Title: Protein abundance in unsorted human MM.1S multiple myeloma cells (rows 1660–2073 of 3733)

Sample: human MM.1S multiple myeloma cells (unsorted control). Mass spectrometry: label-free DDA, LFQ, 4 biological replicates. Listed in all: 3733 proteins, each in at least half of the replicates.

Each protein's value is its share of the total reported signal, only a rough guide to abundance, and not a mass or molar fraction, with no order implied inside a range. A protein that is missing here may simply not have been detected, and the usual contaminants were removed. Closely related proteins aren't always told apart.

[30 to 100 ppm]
AARSD1 Alanyl-tRNA editing protein Aarsd1 [Q9BTE6]
ABHD10 Palmitoyl-protein thioesterase ABHD10, mitochondrial [Q9NUJ1]
ACTR1B Beta-centractin [P42025]
ACYP1 Acylphosphatase-1 [P07311]
ADD1 Alpha-adducin [P35611]
ADISSP Adipose-secreted signaling protein [Q9GZN8]
AGPAT5 1-acyl-sn-glycerol-3-phosphate acyltransferase epsilon [Q9NUQ2]
AKAP8 A-kinase anchor protein 8 [O43823]
ALDH16A1 Aldehyde dehydrogenase family 16 member A1 [Q8IZ83]
ALDH1L2 Mitochondrial 10-formyltetrahydrofolate dehydrogenase [Q3SY69]
ALDH6A1 Methylmalonate-semialdehyde/malonate-semialdehyde dehydrogenase [acylating], mitochondrial [Q02252]
ANKFY1 Rabankyrin-5 [Q9P2R3]
ANKRD44 Serine/threonine-protein phosphatase 6 regulatory ankyrin repeat subunit B [Q8N8A2]
AP2S1 AP-2 complex subunit sigma [P53680]
AP3M1 AP-3 complex subunit mu-1 [Q9Y2T2]
ARFGAP2 ADP-ribosylation factor GTPase-activating protein 2 [Q8N6H7]
ARFIP1 Arfaptin-1 [P53367]
ARHGEF1 Rho guanine nucleotide exchange factor 1 [Q92888]
ARID4B AT-rich interactive domain-containing protein 4B [Q4LE39]
ARPP19 cAMP-regulated phosphoprotein 19 [P56211]
ASAH1 Acid ceramidase [Q13510]
ASF1A Histone chaperone ASF1A [Q9Y294]
ATP6V1C1 V-type proton ATPase subunit C 1 [P21283]
BAG6 Large proline-rich protein BAG6 [P46379]
BCKDHA 2-oxoisovalerate dehydrogenase subunit alpha, mitochondrial [P12694]
BMI1 Polycomb complex protein BMI-1 [P35226]
BOP1 Ribosome biogenesis protein BOP1 [Q14137]
BRIX1 Ribosome biogenesis protein BRX1 homolog [Q8TDN6]
BROX BRO1 domain-containing protein BROX [Q5VW32]
BZW2 eIF5-mimic protein 1 [Q9Y6E2]
CARM1 Histone-arginine methyltransferase CARM1 [Q86X55]
CASP4 Caspase-4 [P49662]
CASP7 Caspase-7 [P55210]
CCDC124 Coiled-coil domain-containing protein 124 [Q96CT7]
CCDC22 Coiled-coil domain-containing protein 22 [O60826]
CCDC88B Coiled-coil domain-containing protein 88B [A6NC98]
CD2BP2 CD2 antigen cytoplasmic tail-binding protein 2 [O95400]
CD38 ADP-ribosyl cyclase/cyclic ADP-ribose hydrolase 1 [P28907]
CD46 Membrane cofactor protein [P15529]
CD58 Lymphocyte function-associated antigen 3 [P19256]
CDC73 Parafibromin [Q6P1J9]
CDK2 Cyclin-dependent kinase 2 [P24941]
CDK5 Cyclin-dependent kinase 5 [Q00535]
CDKN2AIP CDKN2A-interacting protein [Q9NXV6]
CEBPZ CCAAT/enhancer-binding protein zeta [Q03701]
CERS2 Ceramide synthase 2 [Q96G23]
CFAP298 Cilia- and flagella-associated protein 298 [P57076]
CGGBP1 CGG triplet repeat-binding protein 1 [Q9UFW8]
CHMP4A Charged multivesicular body protein 4a [Q9BY43]
CMAS N-acylneuraminate cytidylyltransferase [Q8NFW8]
CMC4 Cx9C motif-containing protein 4 [P56277]
CNP 2',3'-cyclic-nucleotide 3'-phosphodiesterase [P09543]
COA4 Cytochrome c oxidase assembly factor 4 homolog, mitochondrial [Q9NYJ1]
COA7 Cytochrome c oxidase assembly factor 7 [Q96BR5]
COMMD9 COMM domain-containing protein 9 [Q9P000]
COMT Catechol O-methyltransferase [P21964]
CPSF2 Cleavage and polyadenylation specificity factor subunit 2 [Q9P2I0]
CPSF7 Cleavage and polyadenylation specificity factor subunit 7 [Q8N684]
CREB1/ATF1 Cyclic AMP-responsive element-binding protein 1 [P16220]
CRELD2 Protein disulfide isomerase CRELD2 [Q6UXH1]
CRLF3 Cytokine receptor-like factor 3 [Q8IUI8]
CSNK1A1 Casein kinase I isoform alpha [P48729]
CSNK2A2 Casein kinase II subunit alpha' [P19784]
CSTF2 Cleavage stimulation factor subunit 2 [P33240]
CSTF3 Cleavage stimulation factor subunit 3 [Q12996]
CTCF Transcriptional repressor CTCF [P49711]
CTNNBL1 Beta-catenin-like protein 1 [Q8WYA6]
CTSS Cathepsin S [P25774]
CUL3 Cullin-3 [Q13618]
CUL4B Cullin-4B [Q13620]
CWC15 Spliceosome-associated protein CWC15 homolog [Q9P013]
CYB5A Cytochrome b5 [P00167]
DAP3 Small ribosomal subunit protein mS29 [P51398]
DARS2 Aspartate--tRNA ligase, mitochondrial [Q6PI48]
DCTN1 Dynactin subunit 1 [Q14203]
DDAH1 N(G),N(G)-dimethylarginine dimethylaminohydrolase 1 [O94760]
DDI2 Protein DDI1 homolog 2 [Q5TDH0]
DDX23 Probable ATP-dependent RNA helicase DDX23 [Q9BUQ8]
DDX42 ATP-dependent RNA helicase DDX42 [Q86XP3]
DDX47 Probable ATP-dependent RNA helicase DDX47 [Q9H0S4]
DDX50 ATP-dependent RNA helicase DDX50 [Q9BQ39]
DEPTOR DEP domain-containing mTOR-interacting protein [Q8TB45]
DHCR7 7-dehydrocholesterol reductase [Q9UBM7]
DHPS Deoxyhypusine synthase [P49366]
DHX36 ATP-dependent DNA/RNA helicase DHX36 [Q9H2U1]
DIABLO Diablo IAP-binding mitochondrial protein [Q9NR28]
DLST Dihydrolipoyllysine-residue succinyltransferase component of 2-oxoglutarate dehydrogenase complex, mitochondrial [P36957]
DNAJA3 DnaJ homolog subfamily A member 3, mitochondrial [Q96EY1]
DNAJC10 DnaJ homolog subfamily C member 10 [Q8IXB1]
DNAJC13 DnaJ homolog subfamily C member 13 [O75165]
DNAJC19 Mitochondrial import inner membrane translocase subunit TIM14 [Q96DA6]
DNMT1 DNA (cytosine-5)-methyltransferase 1 [P26358]
DOCK10 Dedicator of cytokinesis protein 10 [Q96BY6]
DOCK8 Dedicator of cytokinesis protein 8 [Q8NF50]
DPP7 Dipeptidyl peptidase 2 [Q9UHL4]
DRG2 Developmentally-regulated GTP-binding protein 2 [P55039]
DYNC1I2 Cytoplasmic dynein 1 intermediate chain 2 [Q13409]
EFHD2 EF-hand domain-containing protein D2 [Q96C19]
EHD4 EH domain-containing protein 4 [Q9H223]
EIF4E2 Eukaryotic translation initiation factor 4E type 2 [O60573]
EIF4EBP2 Eukaryotic translation initiation factor 4E-binding protein 2 [Q13542]
EIF5 Eukaryotic translation initiation factor 5 [P55010]
ELP1 Elongator complex protein 1 [O95163]
EMG1 Ribosomal RNA small subunit methyltransferase NEP1 [Q92979]
EPB41L2 Band 4.1-like protein 2 [O43491]
EPN1 Epsin-1 [Q9Y6I3]
ERAP2 Endoplasmic reticulum aminopeptidase 2 [Q6P179]
ERGIC3 Endoplasmic reticulum-Golgi intermediate compartment protein 3 [Q9Y282]
ERN1 Serine/threonine-protein kinase/endoribonuclease IRE1 [O75460]
ESD S-formylglutathione hydrolase [P10768]
EXOSC5 Exosome complex component RRP46 [Q9NQT4]
EXOSC6 Exosome complex component MTR3 [Q5RKV6]
FAF2 FAS-associated factor 2 [Q96CS3]
FAM114A2 Protein FAM114A2 [Q9NRY5]
FAM98B Protein FAM98B [Q52LJ0]
FECH Ferrochelatase, mitochondrial [P22830]
FERMT3 Fermitin family homolog 3 [Q86UX7]
FHOD1 FH1/FH2 domain-containing protein 1 [Q9Y613]
FIP1L1 Pre-mRNA 3'-end-processing factor FIP1 [Q6UN15]
FIS1 Mitochondrial fission 1 protein [Q9Y3D6]
FLOT2 Flotillin-2 [Q14254]
GABPA GA-binding protein alpha chain [Q06546]
GALNT2 Polypeptide N-acetylgalactosaminyltransferase 2 [Q10471]
GATAD2B Transcriptional repressor p66-beta [Q8WXI9]
GBE1 1,4-alpha-glucan-branching enzyme [Q04446]
GGH Gamma-glutamyl hydrolase [Q92820]
GLYR1 Cytokine-like nuclear factor N-PAC [Q49A26]
GMEB1 Glucocorticoid modulatory element-binding protein 1 [Q9Y692]
GMPPA Mannose-1-phosphate guanylyltransferase regulatory subunit alpha [Q96IJ6]
GNAS Guanine nucleotide-binding protein G(s) subunit alpha isoforms XLas [Q5JWF2]
GNG7 Guanine nucleotide-binding protein G(I)/G(S)/G(O) subunit gamma-7 [O60262]
GPT2 Alanine aminotransferase 2 [Q8TD30]
GRK2 Beta-adrenergic receptor kinase 1 [P25098]
GSDMD Gasdermin-D [P57764]
GTF2F1 General transcription factor IIF subunit 1 [P35269]
GTPBP1 GTP-binding protein 1 [O00178]
HAX1 HCLS1-associated protein X-1 [O00165]
HIBCH 3-hydroxyisobutyryl-CoA hydrolase, mitochondrial [Q6NVY1]
HMBS Porphobilinogen deaminase [P08397]
HMOX2 Heme oxygenase 2 [P30519]
HP1BP3 Heterochromatin protein 1-binding protein 3 [Q5SSJ5]
HSD17B11 Estradiol 17-beta-dehydrogenase 11 [Q8NBQ5]
HSDL2 Hydroxysteroid dehydrogenase-like protein 2 [Q6YN16]
HSPA13 Heat shock 70 kDa protein 13 [P48723]
HSPBP1 Hsp70-binding protein 1 [Q9NZL4]
IDI1 Isopentenyl-diphosphate Delta-isomerase 1 [Q13907]
IFI30 Gamma-interferon-inducible lysosomal thiol reductase [P13284]
IGBP1 Immunoglobulin-binding protein 1 [P78318]
IGF2R Cation-independent mannose-6-phosphate receptor [P11717]
IKZF3 Zinc finger protein Aiolos [Q9UKT9]
ILVBL 2-hydroxyacyl-CoA lyase 2 [A1L0T0]
INTS14 Integrator complex subunit 14 [Q96SY0]
IRF2 Interferon regulatory factor 2 [P14316]
IRF3 Interferon regulatory factor 3 [Q14653]
ITGA4 Integrin alpha-4 [P13612]
JSRP1 Junctional sarcoplasmic reticulum protein 1 [Q96MG2]
KGD4 Alpha-ketoglutarate dehydrogenase component 4 [P82909]
KIF13B Kinesin-like protein KIF13B [Q9NQT8]
KIF5B Kinesin-1 heavy chain [P33176]
KPNA2 Importin subunit alpha-1 [P52292]
KRAS GTPase KRas [P01116]
KTI12 Protein KTI12 homolog [Q96EK9]
LAMTOR2 Ragulator complex protein LAMTOR2 [Q9Y2Q5]
LAS1L Ribosomal biogenesis protein LAS1L [Q9Y4W2]
LCP2 Lymphocyte cytosolic protein 2 [Q13094]
LIG1 DNA ligase 1 [P18858]
LIMD1 LIM domain-containing protein 1 [Q9UGP4]
LPIN1 Phosphatidate phosphatase LPIN1 [Q14693]
LRBA Lipopolysaccharide-responsive and beige-like anchor protein [P50851]
LSM12 Protein LSM12 [Q3MHD2]
LXN Latexin [Q9BS40]
LYAR Cell growth-regulating nucleolar protein [Q9NX58]
LYRM7 Complex III assembly factor LYRM7 [Q5U5X0]
MAD2L1 Mitotic spindle assembly checkpoint protein MAD2A [Q13257]
MAGT1 Dolichyl-diphosphooligosaccharide--protein glycosyltransferase subunit MAGT1 [Q9H0U3]
MAK16 Protein MAK16 homolog [Q9BXY0]
MAP2K3 Dual specificity mitogen-activated protein kinase kinase 3 [P46734]
MCCC1 Methylcrotonoyl-CoA carboxylase subunit alpha, mitochondrial [Q96RQ3]
MCCC2 Methylcrotonoyl-CoA carboxylase beta chain, mitochondrial [Q9HCC0]
MEF2C Myocyte-specific enhancer factor 2C [Q06413]
METAP2 Methionine aminopeptidase 2 [P50579]
MFAP1 Microfibrillar-associated protein 1 [P55081]
MGAT1 Alpha-1,3-mannosyl-glycoprotein 2-beta-N-acetylglucosaminyltransferase [P26572]
MMS19 MMS19 nucleotide excision repair protein homolog [Q96T76]
MOB1B/MOB1A MOB kinase activator 1B [Q7L9L4]
MPDU1 Mannose-P-dolichol utilization defect 1 protein [J3KSI4]
MPHOSPH10 U3 small nucleolar ribonucleoprotein protein MPP10 [O00566]
MPST 3-mercaptopyruvate sulfurtransferase [P25325]
MRI1 Methylthioribose-1-phosphate isomerase [Q9BV20]
MRPL1 Large ribosomal subunit protein uL1m [Q9BYD6]
MRPL13 Large ribosomal subunit protein uL13m [Q9BYD1]
MRPL15 Large ribosomal subunit protein uL15m [Q9P015]
MRPL17 Large ribosomal subunit protein bL17m [Q9NRX2]
MRPL18 Large ribosomal subunit protein uL18m [Q9H0U6]
MRPL19 Large ribosomal subunit protein bL19m [P49406]
MRPL2 Large ribosomal subunit protein uL2m [Q5T653]
MRPL28 Large ribosomal subunit protein bL28m [Q13084]
MRPL30 Large ribosomal subunit protein uL30m [Q8TCC3]
MRPL32 Large ribosomal subunit protein bL32m [Q9BYC8]
MRPL37 Large ribosomal subunit protein mL37 [Q9BZE1]
MRPL38 Large ribosomal subunit protein mL38 [Q96DV4]
MRPL43 Large ribosomal subunit protein mL43 [Q8N983]
MRPL44 Large ribosomal subunit protein mL44 [Q9H9J2]
MRPL46 Large ribosomal subunit protein mL46 [Q9H2W6]
MRPL47 Large ribosomal subunit protein uL29m [Q9HD33]
MRPL9 Large ribosomal subunit protein bL9m [Q9BYD2]
MRPS11 Small ribosomal subunit protein uS11m [P82912]
MRPS18B Small ribosomal subunit protein mS40 [Q9Y676]
MRPS22 Small ribosomal subunit protein mS22 [P82650]
MRPS27 Small ribosomal subunit protein mS27 [Q92552]
MRPS30 Large ribosomal subunit protein mL65 [Q9NP92]
MRPS31 Small ribosomal subunit protein mS31 [Q92665]
MRPS6 Small ribosomal subunit protein bS6m [P82932]
MRPS7 Small ribosomal subunit protein uS7m [Q9Y2R9]
MSH2 DNA mismatch repair protein Msh2 [P43246]
MTREX Exosome RNA helicase MTR4 [P42285]
MYLK Myosin light chain kinase, smooth muscle [Q15746]
NADK2 NAD kinase 2, mitochondrial [Q4G0N4]
NDUFA6 NADH dehydrogenase [ubiquinone] 1 alpha subcomplex subunit 6 [P56556]
NELFB Negative elongation factor B [Q8WX92]
NELFCD Negative elongation factor C/D [Q8IXH7]
NHLRC2 NHL repeat-containing protein 2 [Q8NBF2]
NIBAN1 Protein Niban 1 [Q9BZQ8]
NIPSNAP1 Protein NipSnap homolog 1 [Q9BPW8]
NOC2L Nucleolar complex protein 2 homolog [Q9Y3T9]
NOC4L Nucleolar complex protein 4 homolog [Q9BVI4]
NOL6 Nucleolar protein 6 [Q9H6R4]
NOL8 Nucleolar protein 8 [Q76FK4]
NOL9 Polynucleotide 5'-hydroxyl-kinase NOL9 [Q5SY16]
NOMO1 BOS complex subunit NOMO1 [Q15155]
NOP2 28S rRNA (cytosine(4447)-C(5))-methyltransferase [P46087]
NRBP1 Nuclear receptor-binding protein [Q9UHY1]
NRDC Nardilysin [O43847]
NT5DC1 5'-nucleotidase domain-containing protein 1 [Q5TFE4]
NTMT1 N-terminal Xaa-Pro-Lys N-methyltransferase 1 [Q9BV86]
NUCB1 Nucleobindin-1 [Q02818]
NUDCD2 NudC domain-containing protein 2 [Q8WVJ2]
NUP155 Nuclear pore complex protein Nup155 [O75694]
NUP160 Nuclear pore complex protein Nup160 [Q12769]
NUP205 Nuclear pore complex protein Nup205 [Q92621]
NUP43 Nucleoporin Nup43 [Q8NFH3]
NUP93 Nuclear pore complex protein Nup93 [Q8N1F7]
NUP98 Nuclear pore complex protein Nup98-Nup96 [P52948]
OPA1 Dynamin-like GTPase OPA1, mitochondrial [O60313]
OPTN Optineurin [Q96CV9]
OXSM 3-oxoacyl-[acyl-carrier-protein] synthase, mitochondrial [Q9NWU1]
PARN Poly(A)-specific ribonuclease PARN [O95453]
PBDC1 Protein PBDC1 [Q9BVG4]
PDE12 2',5'-phosphodiesterase 12 [Q6L8Q7]
PDXDC1 Pyridoxal-dependent decarboxylase domain-containing protein 1 [Q6P996]
PELP1 Proline-, glutamic acid- and leucine-rich protein 1 [Q8IZL8]
PES1 Pescadillo homolog [O00541]
PGM3 Phosphoacetylglucosamine mutase [O95394]
PHAX Phosphorylated adapter RNA export protein [Q9H814]
PHF6 PHD finger protein 6 [Q8IWS0]
PIGT GPI-anchor transamidase component PIGT [Q969N2]
PITHD1 PITH domain-containing protein 1 [Q9GZP4]
PLA2G4A Cytosolic phospholipase A2 [P47712]
PLRG1 Pleiotropic regulator 1 [O43660]
PML Protein PML [P29590]
PNPO Pyridoxine-5'-phosphate oxidase [Q9NVS9]
PNPT1 Polyribonucleotide nucleotidyltransferase 1, mitochondrial [Q8TCS8]
POFUT1 GDP-fucose protein O-fucosyltransferase 1 [Q9H488]
POGLUT2 Protein O-glucosyltransferase 2 [Q6UW63]
POLDIP2 Polymerase delta-interacting protein 2 [Q9Y2S7]
POLR2A DNA-directed RNA polymerase II subunit RPB1 [P24928]
POLR2E DNA-directed RNA polymerases I, II, and III subunit RPABC1 [P19388]
POU2AF1 POU domain class 2-associating factor 1 [Q16633]
PPIE Peptidyl-prolyl cis-trans isomerase E [Q9UNP9]
PPM1B Protein phosphatase 1B [O75688]
PPP2R1B Serine/threonine-protein phosphatase 2A 65 kDa regulatory subunit A beta isoform [P30154]
PPP3CA Protein phosphatase 3 catalytic subunit alpha [Q08209]
PPP3R1 Calcineurin subunit B type 1 [P63098]
PPP6R3 Serine/threonine-protein phosphatase 6 regulatory subunit 3 [Q5H9R7]
PREP Prolyl endopeptidase [P48147]
PRKRA Interferon-inducible double-stranded RNA-dependent protein kinase activator A [O75569]
PRPF3 U4/U6 small nuclear ribonucleoprotein Prp3 [O43395]
PRPSAP1 Phosphoribosyl pyrophosphate synthase-associated protein 1 [Q14558]
PRPSAP2 Phosphoribosyl pyrophosphate synthase-associated protein 2 [O60256]
PRRC2A Protein PRRC2A [P48634]
PRRC2C Protein PRRC2C [Q9Y520]
PSMD9 26S proteasome non-ATPase regulatory subunit 9 [O00233]
PSMG2 Proteasome assembly chaperone 2 [Q969U7]
PTBP3 Polypyrimidine tract-binding protein 3 [O95758]
PTPA Serine/threonine-protein phosphatase 2A activator [Q15257]
PTRH2 Peptidyl-tRNA hydrolase 2, mitochondrial [Q9Y3E5]
PWP1 Periodic tryptophan protein 1 homolog [Q13610]
PWP2 Periodic tryptophan protein 2 homolog [Q15269]
PYCR3 Pyrroline-5-carboxylate reductase 3 [Q53H96]
PYM1 Partner of Y14 and mago [Q9BRP8]
QTRT1 Queuine tRNA-ribosyltransferase catalytic subunit 1 [Q9BXR0]
RAB35 Ras-related protein Rab-35 [Q15286]
RAB3GAP2 Rab3 GTPase-activating protein non-catalytic subunit [Q9H2M9]
RAB5A Ras-related protein Rab-5A [P20339]
RASAL3 RAS protein activator like-3 [Q86YV0]
RBM10 RNA-binding protein 10 [P98175]
RBM17 Splicing factor 45 [Q96I25]
RBM4/RBM4B RNA-binding protein 4 [Q9BWF3]
RELA Transcription factor p65 [Q04206]
REPIN1 DNA-binding protein REPIN1 [Q9BWE0]
RFC2 Replication factor C subunit 2 [P35250]
RFC3 Replication factor C subunit 3 [P40938]
RFC5 Replication factor C subunit 5 [P40937]
RHEB GTP-binding protein Rheb [Q15382]
RNASEH2C Ribonuclease H2 subunit C [Q8TDP1]
RPP30 Ribonuclease P protein subunit p30 [P78346]
RRP1 Ribosomal RNA processing protein 1 homolog A [P56182]
RRP1B Ribosomal RNA processing protein 1 homolog B [Q14684]
RRP9 U3 small nucleolar RNA-interacting protein 2 [O43818]
RRS1 Ribosome biogenesis regulatory protein homolog [Q15050]
RSU1 Ras suppressor protein 1 [Q15404]
RTCA RNA 3'-terminal phosphate cyclase [O00442]
RTF1 RNA polymerase-associated protein RTF1 homolog [Q92541]
RUNX2 Runt-related transcription factor 2 [Q13950]
SAFB2 Scaffold attachment factor B2 [Q14151]
SART1 U4/U6.U5 tri-snRNP-associated protein 1 [O43290]
SBDS Ribosome maturation protein SBDS [Q9Y3A5]
SCFD1 Sec1 family domain-containing protein 1 [Q8WVM8]
SDHAF2 Succinate dehydrogenase assembly factor 2, mitochondrial [Q9NX18]
SEH1L Nucleoporin SEH1 [Q96EE3]
SEL1L Protein sel-1 homolog 1 [Q9UBV2]
SELENOF Selenoprotein F [O60613]
SFXN2 Sideroflexin-2 [Q96NB2]
SH3GLB1 Endophilin-B1 [Q9Y371]
SHC1 SHC-transforming protein 1 [P29353]
SHMT1 Serine hydroxymethyltransferase, cytosolic [P34896]
SKIC2 Superkiller complex protein 2 [Q15477]
SLC25A11 Mitochondrial 2-oxoglutarate/malate carrier protein [Q02978]
SLC25A4 ADP/ATP translocase 1 [P12235]
SLC30A1 Proton-coupled zinc antiporter SLC30A1 [Q9Y6M5]
SLTM SAFB-like transcription modulator [Q9NWH9]
SMAP2 Stromal membrane-associated protein 2 [Q8WU79]
SMARCD2 SWI/SNF-related matrix-associated actin-dependent regulator of chromatin subfamily D member 2 [Q92925]
SMN1 Survival motor neuron protein [Q16637]
SNAP23 Synaptosomal-associated protein 23 [O00161]
SNW1 SNW domain-containing protein 1 [Q13573]
SON Protein SON [P18583]
SP1 Transcription factor Sp1 [P08047]
SP3 Transcription factor Sp3 [Q02447]
SPATS2L SPATS2-like protein [Q9NUQ6]
SRI Sorcin [P30626]
SRPRB Signal recognition particle receptor subunit beta [Q9Y5M8]
SRSF9 Serine/arginine-rich splicing factor 9 [Q13242]
STAG2 Cohesin subunit SA-2 [Q8N3U4]
STAT2 Signal transducer and activator of transcription 2 [P52630]
STT3B Dolichyl-diphosphooligosaccharide--protein glycosyltransferase subunit STT3B [Q8TCJ2]
STXBP2 Syntaxin-binding protein 2 [Q15833]
SULT1A4/SULT1A3/SULT1A1 Sulfotransferase 1A4 [P0DMN0]
SUPT4H1 Transcription elongation factor SPT4 [P63272]
SVIP Small VCP/p97-interacting protein [Q8NHG7]
SYAP1 Synapse-associated protein 1 [Q96A49]
SYVN1 E3 ubiquitin-protein ligase synoviolin [Q86TM6]
TACO1 Translational activator of cytochrome c oxidase 1 [Q9BSH4]
TBCD Tubulin-specific chaperone D [Q9BTW9]
TBL2 Transducin beta-like protein 2 [Q9Y4P3]
TBL3 Transducin beta-like protein 3 [Q12788]
THOC1 THO complex subunit 1 [Q96FV9]
THOC2 THO complex subunit 2 [Q8NI27]
THOC7 THO complex subunit 7 [Q6I9Y2]
TIMM50 Mitochondrial import inner membrane translocase subunit TIM50 [Q3ZCQ8]
TK1 Thymidine kinase, cytosolic [P04183]
TLE3 Transducin-like enhancer protein 3 [Q04726]
TM9SF3 Transmembrane 9 superfamily member 3 [Q9HD45]
TMA16 Translation machinery-associated protein 16 [Q96EY4]
TMCO1 Calcium load-activated calcium channel [Q9UM00]
TMEM11 Transmembrane protein 11, mitochondrial [P17152]
TMEM70 Transmembrane protein 70, mitochondrial [Q9BUB7]
TMX1 Thioredoxin-related transmembrane protein 1 [Q9H3N1]
TMX3 Protein disulfide-isomerase TMX3 [Q96JJ7]
TNPO2 Transportin-2 [O14787]
TOM1 Target of Myb1 membrane trafficking protein [O60784]
TOMM20 Mitochondrial import receptor subunit TOM20 homolog [Q15388]
TOR1AIP1 Torsin-1A-interacting protein 1 [J3KN66]
TRAF3IP3 TRAF3-interacting JNK-activating modulator [Q9Y228]
TRAM1 Translocating chain-associated membrane protein 1 [Q15629]
TRAPPC3 Trafficking protein particle complex subunit 3 [O43617]
TRIP10 Cdc42-interacting protein 4 [Q15642]
TRMT1 tRNA (guanine(26)-N(2))-dimethyltransferase [Q9NXH9]
TRMT1L tRNA (guanine(27)-N(2))-dimethyltransferase [Q7Z2T5]
TSG101 Tumor susceptibility gene 101 protein [Q99816]
TSNAX Translin-associated protein X [Q99598]
TUBB2B Tubulin beta-2B chain [Q9BVA1]
U2SURP U2 snRNP-associated SURP motif-containing protein [O15042]
UBE2E2/UBE2E3 Ubiquitin-conjugating enzyme E2 E2 [Q96LR5]
UBE2G1 Ubiquitin-conjugating enzyme E2 G1 [P62253]
UBE2G2 Ubiquitin-conjugating enzyme E2 G2 [P60604]
UBE2H Ubiquitin-conjugating enzyme E2 H [P62256]
UBE2O (E3-independent) E2 ubiquitin-conjugating enzyme [Q9C0C9]
UBE3A Ubiquitin-protein ligase E3A [Q05086]
UBL5 Ubiquitin-like protein 5 [Q9BZL1]
UBQLN4 Ubiquilin-4 [Q9NRR5]
UBXN4 UBX domain-containing protein 4 [Q92575]
UQCR10 Cytochrome b-c1 complex subunit 9 [Q9UDW1]
UQCRQ Cytochrome b-c1 complex subunit 8 [O14949]
UTP4 U3 small nucleolar RNA-associated protein 4 homolog [Q969X6]
VAC14 Protein VAC14 homolog [Q08AM6]
VDAC3 Non-selective voltage-gated ion channel VDAC3 [Q9Y277]
VPS26B Vacuolar protein sorting-associated protein 26B [Q4G0F5]
VPS4A Vacuolar protein sorting-associated protein 4A [Q9UN37]
VTA1 Vacuolar protein sorting-associated protein VTA1 homolog [Q9NP79]
WDR12 Ribosome biogenesis protein WDR12 [Q9GZL7]
WDR33 pre-mRNA 3' end processing protein WDR33 [Q9C0J8]
WDR4 tRNA (guanine-N(7)-)-methyltransferase non-catalytic subunit WDR4 [P57081]
WDR5 WD repeat-containing protein 5 [P61964]
WDR77 Methylosome protein WDR77 [Q9BQA1]
WDR82 WD repeat-containing protein 82 [Q6UXN9]
XRCC1 DNA repair protein XRCC1 [P18887]
YKT6 Synaptobrevin homolog YKT6 [O15498]
YTHDC1 YTH domain-containing protein 1 [Q96MU7]
YTHDF3 YTH domain-containing family protein 3 [Q7Z739]
ZBP1 Z-DNA-binding protein 1 [Q9H171]
ZC3H11A Zinc finger CCCH domain-containing protein 11A [O75152]
ZC3H15 Zinc finger CCCH domain-containing protein 15 [Q8WU90]
ZMPSTE24 CAAX prenyl protease 1 homolog [O75844]